== EFNA1 (Ephrin-A1), Sus scrofa [A0A286ZSF5] ==

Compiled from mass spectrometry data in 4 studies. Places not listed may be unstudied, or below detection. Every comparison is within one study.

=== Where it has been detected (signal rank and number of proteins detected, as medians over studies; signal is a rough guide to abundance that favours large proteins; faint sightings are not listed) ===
* cerebrospinal fluid — #300 of 740 (1 study)
* blood plasma — #600 of 1000 (1 study)

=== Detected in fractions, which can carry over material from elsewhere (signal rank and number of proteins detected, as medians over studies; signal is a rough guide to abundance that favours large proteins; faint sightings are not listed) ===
* seminal plasma, extracellular vesicles — #300 of 1300 (2 studies, 200 to 400)